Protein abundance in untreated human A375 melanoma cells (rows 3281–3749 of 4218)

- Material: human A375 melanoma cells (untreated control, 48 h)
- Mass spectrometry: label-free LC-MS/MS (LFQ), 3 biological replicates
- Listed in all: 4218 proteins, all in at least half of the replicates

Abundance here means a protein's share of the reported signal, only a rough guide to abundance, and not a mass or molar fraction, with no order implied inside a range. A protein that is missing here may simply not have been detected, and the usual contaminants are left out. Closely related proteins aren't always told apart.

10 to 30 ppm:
symbol	description
ABCB6	ATP-binding cassette sub-family B member 6
ABCD3	ATP-binding cassette sub-family D member 3
AFAP1L2	Actin filament-associated protein 1-like 2
AGO2	Protein argonaute-2
AKAP1	A-kinase anchor protein 1, mitochondrial
AKAP11	A-kinase anchor protein 11
AKAP8L	A-kinase anchor protein 8-like
AKR1C2	Aldo-keto reductase family 1 member C2
AMOTL1	Angiomotin-like protein 1
APIP	Methylthioribulose-1-phosphate dehydratase
ARGLU1	Arginine and glutamate-rich protein 1
ARL6IP4	ADP-ribosylation factor-like protein 6-interacting protein 4
ARMC10	Armadillo repeat-containing protein 10
ATG5	Autophagy protein 5
ATP5F1E/ATP5F1EP2	ATP synthase F(1) complex subunit epsilon, mitochondrial
ATRX	Transcriptional regulator ATRX
AVEN	Cell death regulator Aven
BAZ1A	Bromodomain adjacent to zinc finger domain protein 1A
BAZ2A	Bromodomain adjacent to zinc finger domain protein 2A
BCL10	B-cell lymphoma/leukemia 10
BIRC2	Baculoviral IAP repeat-containing protein 2
CALCOCO2	Calcium-binding and coiled-coil domain-containing protein 2
CAP2	Adenylyl cyclase-associated protein 2
CASP2	Caspase-2
CCDC137	Coiled-coil domain-containing protein 137
CCDC25	Coiled-coil domain-containing protein 25
CCDC85B	Coiled-coil domain-containing protein 85B
CDC34	Ubiquitin-conjugating enzyme E2 R1
CDC42EP3	Cdc42 effector protein 3
CDC42EP4	Cdc42 effector protein 4
CDKAL1	Threonylcarbamoyladenosine tRNA methylthiotransferase
CERT1	Ceramide transfer protein
CLPTM1	Putative lipid scramblase CLPTM1
CNOT3	CCR4-NOT transcription complex subunit 3
CPSF4	Cleavage and polyadenylation specificity factor subunit 4
CRADD	Death domain-containing protein CRADD
CTTNBP2NL	CTTNBP2 N-terminal-like protein
CTU2	Cytoplasmic tRNA 2-thiolation protein 2
CUTC	Copper homeostasis protein cutC homolog
CXorf38	Uncharacterized protein CXorf38
CYP51A1	Lanosterol 14-alpha demethylase
DAXX	Death domain-associated protein 6
DDR2	Discoidin domain-containing receptor 2
DDX28	Probable ATP-dependent RNA helicase DDX28
DGKA	Diacylglycerol kinase alpha
DIP2B	Disco-interacting protein 2 homolog B
DIS3L2	DIS3-like exonuclease 2
DLGAP5	Disks large-associated protein 5
DOCK5	Dedicator of cytokinesis protein 5
DPH2	2-(3-amino-3-carboxypropyl)histidine synthase subunit 2
DPYD	Dihydropyrimidine dehydrogenase [NADP(+)]
DTD1	D-aminoacyl-tRNA deacylase 1
DUS2	tRNA-dihydrouridine(20) synthase [NAD(P)+]-like
EHBP1	EH domain-binding protein 1
EMC8	ER membrane protein complex subunit 8
ERGIC3	Endoplasmic reticulum-Golgi intermediate compartment protein 3
EXOSC9	Exosome complex component RRP45
FARP1	FERM, ARHGEF and pleckstrin domain-containing protein 1
FKBP9	Peptidyl-prolyl cis-trans isomerase FKBP9
FNDC3B	Fibronectin type III domain-containing protein 3B
GABARAP/GABARAPL1	Gamma-aminobutyric acid receptor-associated protein
GADD45GIP1	Large ribosomal subunit protein mL64
GFM2	Ribosome-releasing factor 2, mitochondrial
GNG2	Guanine nucleotide-binding protein G(I)/G(S)/G(O) subunit gamma-2
GRPEL2	GrpE protein homolog 2, mitochondrial
GSTZ1	Maleylacetoacetate isomerase
GTF2E1	General transcription factor IIE subunit 1
GTPBP3	5-taurinomethyluridine-[tRNA] synthase subunit GTPB3, mitochondrial
H3BN98	40S ribosomal protein S15a
HARS2	Histidine--tRNA ligase, mitochondrial
HIKESHI	Protein Hikeshi
HIRIP3	HIRA-interacting protein 3
HLTF	Helicase-like transcription factor
HPF1	Histone PARylation factor 1
IAH1	Isoamyl acetate-hydrolyzing esterase 1 homolog
IMP4	U3 small nucleolar ribonucleoprotein protein IMP4
INPPL1	Phosphatidylinositol 3,4,5-trisphosphate 5-phosphatase 2
INTS14	Integrator complex subunit 14
INTS7	Integrator complex subunit 7
ISG20L2	Interferon-stimulated 20 kDa exonuclease-like 2
ITGA5	Integrin alpha-5
ITPK1	Inositol-tetrakisphosphate 1-kinase
KCTD15	BTB/POZ domain-containing protein KCTD15
KIFC1	Kinesin-like protein KIFC1
LIMS1	LIM and senescent cell antigen-like-containing domain protein 1
LLGL1	Lethal(2) giant larvae protein homolog 1
LMO7	LIM domain only protein 7
MAD2L1	Mitotic spindle assembly checkpoint protein MAD2A
MADD	MAP kinase-activating death domain protein
MALT1	Mucosa-associated lymphoid tissue lymphoma translocation protein 1
MAP2K4	Dual specificity mitogen-activated protein kinase kinase 4
MBNL2	Muscleblind-like protein 2
MBOAT7	Membrane-bound acylglycerophosphatidylinositol O-acyltransferase MBOAT7
MCCC1	Methylcrotonoyl-CoA carboxylase subunit alpha, mitochondrial
MCRIP1	Mapk-regulated corepressor-interacting protein 1
MED16	Mediator of RNA polymerase II transcription subunit 16
MED19	Mediator of RNA polymerase II transcription subunit 19
MGMT	Methylated-DNA--protein-cysteine methyltransferase
MICU2	Calcium uptake protein 2, mitochondrial
MLF2	Myeloid leukemia factor 2
MRPL21	Large ribosomal subunit protein bL21m
MRPL42	Large ribosomal subunit protein mL42
MRPL54	Large ribosomal subunit protein mL54
MRPS11	Small ribosomal subunit protein uS11m
MRPS6	Small ribosomal subunit protein bS6m
MZT2A	Mitotic-spindle organizing protein 2A
NBN	Nibrin
NCBP2	Nuclear cap-binding protein subunit 2
NCDN	Neurochondrin
NDC80	Kinetochore protein NDC80 homolog
NDUFAF7	Protein arginine methyltransferase NDUFAF7, mitochondrial
NDUFB3	NADH dehydrogenase [ubiquinone] 1 beta subcomplex subunit 3
NDUFB8	NADH dehydrogenase [ubiquinone] 1 beta subcomplex subunit 8, mitochondrial
NDUFV3	NADH dehydrogenase [ubiquinone] flavoprotein 3, mitochondrial
NFIC	Nuclear factor 1 C-type
NFU1	NFU1 iron-sulfur cluster scaffold homolog, mitochondrial
NUB1	NEDD8 ultimate buster 1
NUDT19	Acyl-coenzyme A diphosphatase NUDT19
OTUD7B	OTU domain-containing protein 7B
P3H3	Prolyl 3-hydroxylase 3
PALLD	Palladin
PCYT2	Ethanolamine-phosphate cytidylyltransferase
PIP4K2A	Phosphatidylinositol 5-phosphate 4-kinase type-2 alpha
PLBD2	Putative phospholipase B-like 2
PLEKHA5	Pleckstrin homology domain-containing family A member 5
PLK1	Serine/threonine-protein kinase PLK1
PMF1	Polyamine-modulated factor 1
POLE4	DNA polymerase epsilon subunit 4
POLR2D	DNA-directed RNA polymerase II subunit RPB4
POLR2J	DNA-directed RNA polymerase II subunit RPB11-a
PPP1R2/PPP1R2B	Protein phosphatase inhibitor 2
PPP2R5C	Serine/threonine-protein phosphatase 2A 56 kDa regulatory subunit gamma isoform
PPP4R3A	Serine/threonine-protein phosphatase 4 regulatory subunit 3A
PRKAG1	5'-AMP-activated protein kinase subunit gamma-1
PRKD2	Serine/threonine-protein kinase D2
PSMB9	Proteasome subunit beta type-9
PUM2	Pumilio homolog 2
PVR	Poliovirus receptor
RAD18	E3 ubiquitin-protein ligase RAD18
RAPH1	Ras-associated and pleckstrin homology domains-containing protein 1
RBBP5	Retinoblastoma-binding protein 5
RBM6	RNA-binding protein 6
RBMS2	RNA-binding motif, single-stranded-interacting protein 2
RBMXL1	RNA binding motif protein, X-linked-like-1
RCOR1	REST corepressor 1
RELL1	RELT-like protein 1
REPS1	RalBP1-associated Eps domain-containing protein 1
RETREG3	Reticulophagy regulator 3
RIOX2	Ribosomal oxygenase 2
RNF113A	E3 ubiquitin-protein ligase RNF113A
ROMO1	Reactive oxygen species modulator 1
RPP25	Ribonuclease P protein subunit p25
RPP25L	Ribonuclease P protein subunit p25-like protein
RPP40	Ribonuclease P protein subunit p40
RPS19BP1	Active regulator of SIRT1
RSL24D1	Probable ribosome biogenesis protein RLP24
S100A2	Protein S100-A2
SEC24D	Protein transport protein Sec24D
SEL1L	Protein sel-1 homolog 1
SERPINB8	Serpin B8
SGTB	Small glutamine-rich tetratricopeptide repeat-containing protein beta
SLAIN2	SLAIN motif-containing protein 2
SMYD5	Protein-lysine N-trimethyltransferase SMYD5
SNF8	Vacuolar-sorting protein SNF8
SP1	Transcription factor Sp1
SPAG5	Sperm-associated antigen 5
SPEN	Msx2-interacting protein
SRPK2	SRSF protein kinase 2
SRSF4	Serine/arginine-rich splicing factor 4
STAG2	Cohesin subunit SA-2
STIM1	Stromal interaction molecule 1
STX18	Syntaxin-18
STX7	Syntaxin-7
TACC1	Transforming acidic coiled-coil-containing protein 1
TAF4	Transcription initiation factor TFIID subunit 4
TAF6	Transcription initiation factor TFIID subunit 6
TAF7	Transcription initiation factor TFIID subunit 7
TAOK1	Serine/threonine-protein kinase TAO1
TBC1D5	TBC1 domain family member 5
TCAF1	TRPM8 channel-associated factor 1
TEX264	Testis-expressed protein 264
TFAP2C	Transcription factor AP-2 gamma
THADA	tRNA (32-2'-O)-methyltransferase regulator THADA
THOC5	THO complex subunit 5
TIMMDC1	Complex I assembly factor TIMMDC1, mitochondrial
TIMP3	Metalloproteinase inhibitor 3
TMED1	Transmembrane emp24 domain-containing protein 1
TMEM126A	Transmembrane protein 126A
TMEM201	Transmembrane protein 201
TMEM205	Transmembrane protein 205
TP53RK	EKC/KEOPS complex subunit TP53RK
TRAF1	TNF receptor-associated factor 1
TRAF2	TNF receptor-associated factor 2
TRIM26	Tripartite motif-containing protein 26
TSEN15	tRNA-splicing endonuclease subunit Sen15
TSPAN14	Tetraspanin-14
TST	Thiosulfate sulfurtransferase
UBAP1	Ubiquitin-associated protein 1
UPF2	Regulator of nonsense transcripts 2
VAV2	Guanine nucleotide exchange factor VAV2
VPS16	Vacuolar protein sorting-associated protein 16 homolog
VPS53	Vacuolar protein sorting-associated protein 53 homolog
XRN1	5'-3' exoribonuclease 1
XYLB	Xylulose kinase
YTHDF1	YTH domain-containing family protein 1
ZC3HC1	Zinc finger C3HC-type protein 1
ZFAND1	AN1-type zinc finger protein 1
ZFP91	E3 ubiquitin-protein ligase ZFP91
ZGPAT	Zinc finger CCCH-type with G patch domain-containing protein
ZNF143	Zinc finger protein 143
ZNF148	Zinc finger protein 148

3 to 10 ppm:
gene	description
ABCD1	ATP-binding cassette sub-family D member 1
ABHD12	Lysophosphatidylserine lipase ABHD12
ABHD6	Monoacylglycerol lipase ABHD6
ACOT13	Acyl-coenzyme A thioesterase 13
ACP6	Lysophosphatidic acid phosphatase type 6
ADA	Adenosine deaminase
AGA	N(4)-(beta-N-acetylglucosaminyl)-L-asparaginase
AIFM2	Ferroptosis suppressor protein 1
AKAP13	A-kinase anchor protein 13
ALG13	UDP-N-acetylglucosamine transferase subunit ALG13
AMACR	Alpha-methylacyl-CoA racemase
AMDHD2	N-acetylglucosamine-6-phosphate deacetylase
AMPD2	AMP deaminase 2
ANAPC1	Anaphase-promoting complex subunit 1
ANAPC2	Anaphase-promoting complex subunit 2
APOO	MICOS complex subunit MIC26
APOOL	MICOS complex subunit MIC27
ARF6	ADP-ribosylation factor 6
ARFGAP3	ADP-ribosylation factor GTPase-activating protein 3
ARFGEF1	Brefeldin A-inhibited guanine nucleotide-exchange protein 1
ARFGEF2	Brefeldin A-inhibited guanine nucleotide-exchange protein 2
ARHGAP35	Rho GTPase-activating protein 35
ARID2	AT-rich interactive domain-containing protein 2
ASCC1	Activating signal cointegrator 1 complex subunit 1
ATAD2	ATPase family AAA domain-containing protein 2
ATG16L1	Autophagy-related protein 16-1
AURKB	Aurora kinase B
BECN1	Beclin-1
BET1	BET1 homolog
BRK1	Protein BRICK1
C8orf33	UPF0488 protein C8orf33
CADM4	Cell adhesion molecule 4
CAMK4	Calcium/calmodulin-dependent protein kinase type IV
CAPN5	Calpain-5
CASP7	Caspase-7
CD276	CD276 antigen
CDC37L1	Hsp90 co-chaperone Cdc37-like 1
CDC40	Pre-mRNA-processing factor 17
CDCA8	Borealin
CDK2AP1	Cyclin-dependent kinase 2-associated protein 1
CEP43	Centrosomal protein 43
CEP85	Centrosomal protein of 85 kDa
CHCHD4	Mitochondrial intermembrane space import and assembly protein 40
CHD8	Chromodomain-helicase-DNA-binding protein 8
CHID1	Chitinase domain-containing protein 1
CHMP1B	Charged multivesicular body protein 1b
CHMP7	Charged multivesicular body protein 7
COG3	Conserved oligomeric Golgi complex subunit 3
COMMD10	COMM domain-containing protein 10
COQ8A	Atypical kinase COQ8A, mitochondrial
CORO1A	Coronin-1A
COX7C	Cytochrome c oxidase subunit 7C, mitochondrial
CRYBG1	Beta/gamma crystallin domain-containing protein 1
DCAF16	DDB1- and CUL4-associated factor 16
DCTN5	Dynactin subunit 5
DCUN1D1	DCN1-like protein 1
DDX19B/DDX19A	ATP-dependent RNA helicase DDX19B
DHRS7B	Dehydrogenase/reductase SDR family member 7B
DNAAF10	Dynein axonemal assembly factor 10
DPP7	Dipeptidyl peptidase 2
DYNLT1	Dynein light chain Tctex-type 1
ECD	Protein ecdysoneless homolog
EGLN1	Egl nine homolog 1
ELP2	Elongator complex protein 2
ELP3	Elongator complex protein 3
EPB41	Protein 4.1
EPB41L1	Band 4.1-like protein 1
ERLEC1	Endoplasmic reticulum lectin 1
EXOC5	Exocyst complex component 5
EZH2	Histone-lysine N-methyltransferase EZH2
FLRT3	Leucine-rich repeat transmembrane protein FLRT3
FNBP4	Formin-binding protein 4
FOCAD	Focadhesin
FPGS	Folylpolyglutamate synthase, mitochondrial
FRMD4A	FERM domain-containing protein 4A
GCAT	2-amino-3-ketobutyrate coenzyme A ligase, mitochondrial
GCFC2	Intron Large complex component GCFC2
GFPT2	Glutamine--fructose-6-phosphate aminotransferase [isomerizing] 2
GGA1	ADP-ribosylation factor-binding protein GGA1
GGA3	ADP-ribosylation factor-binding protein GGA3
GINS1	DNA replication complex GINS protein PSF1
GLB1	Beta-galactosidase
GMDS	GDP-mannose 4,6 dehydratase
GMPR2	GMP reductase 2
GOLIM4	Golgi integral membrane protein 4
GPSM1	G-protein-signaling modulator 1
GPX8	Probable glutathione peroxidase 8
GRN	Progranulin
GTF3C2	General transcription factor 3C polypeptide 2
GUSB	Beta-glucuronidase
HAUS2	HAUS augmin-like complex subunit 2
HAX1	HCLS1-associated protein X-1
HDHD2	Haloacid dehalogenase-like hydrolase domain-containing protein 2
HLA-DQB1	HLA class II histocompatibility antigen, DQ beta 1 chain
HOMER3	Homer protein homolog 3
HTATIP2	Protein HTATIP2
IKBKB	Inhibitor of nuclear factor kappa-B kinase subunit beta
INTS12	Integrator complex subunit 12
INTS5	Integrator complex subunit 5
IRAK1	Interleukin-1 receptor-associated kinase 1
ITPRIP	Inositol 1,4,5-trisphosphate receptor-interacting protein
KANK1	KN motif and ankyrin repeat domain-containing protein 1
KANK2	KN motif and ankyrin repeat domain-containing protein 2
KDM2A	Lysine-specific demethylase 2A
KIAA1143	Uncharacterized protein KIAA1143
KIF20A	Kinesin-like protein KIF20A
KIF3B	Kinesin-like protein KIF3B
KIFBP	KIF-binding protein
KNOP1	Lysine-rich nucleolar protein 1
KYAT3	Kynurenine--oxoglutarate transaminase 3
LANCL1	Glutathione S-transferase LANCL1
LEMD2	LEM domain-containing protein 2
LNPEP	Leucyl-cystinyl aminopeptidase
LRCH3	DISP complex protein LRCH3
LYN	Tyrosine-protein kinase Lyn
MAP3K7	Mitogen-activated protein kinase kinase kinase 7
MBD2	Methyl-CpG-binding domain protein 2
MBLAC2	Acyl-coenzyme A thioesterase MBLAC2
MEAF6	Chromatin modification-related protein MEAF6
MED11	Mediator of RNA polymerase II transcription subunit 11
MED17	Mediator of RNA polymerase II transcription subunit 17
METTL16	RNA N(6)-adenosine-methyltransferase METTL16
MINDY3	Ubiquitin carboxyl-terminal hydrolase MINDY-3
MLKL	Mixed lineage kinase domain-like protein
MMP14	Matrix metalloproteinase-14
MRM3	rRNA methyltransferase 3, mitochondrial
MRPL14	Large ribosomal subunit protein uL14m
MRPL17	Large ribosomal subunit protein bL17m
MRPL30	Large ribosomal subunit protein uL30m
MRPL48	Large ribosomal subunit protein mL48
MRPL53	Large ribosomal subunit protein mL53
MRPL55	Large ribosomal subunit protein mL55
MRPS9	Small ribosomal subunit protein uS9m
MTIF2	Translation initiation factor IF-2, mitochondrial
MTRR	Methionine synthase reductase
MYO6	Unconventional myosin-VI
NAA20	N-alpha-acetyltransferase 20
NAPRT	Nicotinate phosphoribosyltransferase
NBAS	NBAS subunit of NRZ tethering complex
NCAPD3	Condensin-2 complex subunit D3
NCBP3	Nuclear cap-binding protein subunit 3
NCEH1	Neutral cholesterol ester hydrolase 1
NCK1	SH2/SH3 adapter protein NCK1
NDC1	Nucleoporin NDC1
NDUFA6	NADH dehydrogenase [ubiquinone] 1 alpha subcomplex subunit 6
NDUFB1	NADH dehydrogenase [ubiquinone] 1 beta subcomplex subunit 1
NDUFS4	NADH dehydrogenase [ubiquinone] iron-sulfur protein 4, mitochondrial
NEMF	Ribosome quality control complex subunit NEMF
NFAT5	Nuclear factor of activated T-cells 5
NFYB	Nuclear transcription factor Y subunit beta
NHSL1	NHS-like protein 1
NISCH	Nischarin
NPEPL1	Probable aminopeptidase NPEPL1
NR2F6	Nuclear receptor subfamily 2 group F member 6
NSMAF	Protein FAN
NUDT15	Nucleotide triphosphate diphosphatase NUDT15
NUDT9	ADP-ribose pyrophosphatase, mitochondrial
NUSAP1	Nucleolar and spindle-associated protein 1
ORC3	Origin recognition complex subunit 3
OS9	Protein OS-9
OSBPL10	Oxysterol-binding protein-related protein 10
OTUD4	OTU domain-containing protein 4
OXR1	Oxidation resistance protein 1
PBXIP1	Pre-B-cell leukemia transcription factor-interacting protein 1
PDE1C	Dual specificity calcium/calmodulin-dependent 3',5'-cyclic nucleotide phosphodiesterase 1C
PDRG1	p53 and DNA damage-regulated protein 1
PDXP	Chronophin
PLGRKT	Plasminogen receptor (KT)
POGLUT1	Protein O-glucosyltransferase 1
POLE	DNA polymerase epsilon catalytic subunit A
POLR2G	DNA-directed RNA polymerase II subunit RPB7
POLR3B	DNA-directed RNA polymerase III subunit RPC2
POLR3D	DNA-directed RNA polymerase III subunit RPC4
POMP	Proteasome maturation protein
PPIP5K2	Inositol hexakisphosphate and diphosphoinositol-pentakisphosphate kinase 2
PREPL	Prolyl endopeptidase-like
PRKAR2B	cAMP-dependent protein kinase type II-beta regulatory subunit
PRRC2B	Protein PRRC2B
PTGR2	Prostaglandin reductase 2
RAB11FIP1	Rab11 family-interacting protein 1
RABEPK	Rab9 effector protein with kelch motifs
RABL6	Rab-like protein 6
RB1	Retinoblastoma-associated protein
RBM19	Probable RNA-binding protein 19
RIPOR1	Rho family-interacting cell polarization regulator 1
RNF126	E3 ubiquitin-protein ligase RNF126
RNF14	E3 ubiquitin-protein ligase RNF14
RNF2	E3 ubiquitin-protein ligase RING2
RNF31	E3 ubiquitin-protein ligase RNF31
ROCK1	Rho-associated protein kinase 1
RRAS2	Ras-related protein R-Ras2
RUSF1	RUS family member 1
SAMD1	Sterile alpha motif domain-containing protein 1
SAMD4B	Protein Smaug homolog 2
SAP30BP	SAP30-binding protein
SDE2	Splicing regulator SDE2
SDF2L1	Stromal cell-derived factor 2-like protein 1
SEPHS2	Selenide, water dikinase 2
SEPTIN6	Septin-6
SETD1A	Histone-lysine N-methyltransferase SETD1A
SHROOM2	Protein Shroom2
SHTN1	Shootin-1
SIRT1	NAD-dependent protein deacetylase sirtuin-1
SLC25A12	Electrogenic aspartate/glutamate antiporter SLC25A12, mitochondrial
SLC27A4	Long-chain fatty acid transport protein 4
SLC30A1	Proton-coupled zinc antiporter SLC30A1
SLC39A14	Metal cation symporter ZIP14
SMAD4	Mothers against decapentaplegic homolog 4
SMG9	Nonsense-mediated mRNA decay factor SMG9
SPG21	Maspardin
SPRYD7	SPRY domain-containing protein 7
SRBD1	S1 RNA-binding domain-containing protein 1
SRFBP1	Serum response factor-binding protein 1
STAM2	Signal transducing adapter molecule 2
STAMBPL1	AMSH-like protease
STIM2	Stromal interaction molecule 2
STK26	Serine/threonine-protein kinase 26
STRBP	Spermatid perinuclear RNA-binding protein
STT3A	Dolichyl-diphosphooligosaccharide--protein glycosyltransferase subunit STT3A
STX10	Syntaxin-10
SUFU	Suppressor of fused homolog
SURF6	Surfeit locus protein 6
SYNGR2	Synaptogyrin-2
TACC2	Transforming acidic coiled-coil-containing protein 2
TAF10	Transcription initiation factor TFIID subunit 10
TBCEL	Tubulin-specific chaperone cofactor E-like protein
TFDP1	Transcription factor Dp-1
TGFB1I1	Transforming growth factor beta-1-induced transcript 1 protein
THEM4	Acyl-coenzyme A thioesterase THEM4
TIPIN	TIMELESS-interacting protein
TMED5	Transmembrane emp24 domain-containing protein 5
TMEM11	Transmembrane protein 11, mitochondrial
TOLLIP	Toll-interacting protein
TOM1L1	TOM1-like protein 1
TRIM2	Tripartite motif-containing protein 2
TRMT1L	tRNA (guanine(27)-N(2))-dimethyltransferase
UBE2E1	Ubiquitin-conjugating enzyme E2 E1
UBE2Q1	Ubiquitin-conjugating enzyme E2 Q1
UBE3C	Ubiquitin-protein ligase E3C
UBXN4	UBX domain-containing protein 4
USP34	Ubiquitin carboxyl-terminal hydrolase 34
USP8	Ubiquitin carboxyl-terminal hydrolase 8
UTP11	Probable U3 small nucleolar RNA-associated protein 11
VPS11	Vacuolar protein sorting-associated protein 11 homolog
VPS33B	Vacuolar protein sorting-associated protein 33B
WASH3P/WASH2P/WASH6P/…	Putative WAS protein family homolog 3
WDHD1	WD repeat and HMG-box DNA-binding protein 1
WDR11	WD repeat-containing protein 11
WDR33	pre-mRNA 3' end processing protein WDR33
WDR48	WD repeat-containing protein 48
WDR7	WD repeat-containing protein 7
WDR70	WD repeat-containing protein 70
XRCC4	DNA repair protein XRCC4
ZMAT2	Zinc finger matrin-type protein 2
ZNF346	Zinc finger protein 346
ZNF384	Zinc finger protein 384
ZNF57	Zinc finger protein 57
ZWILCH	Protein zwilch homolog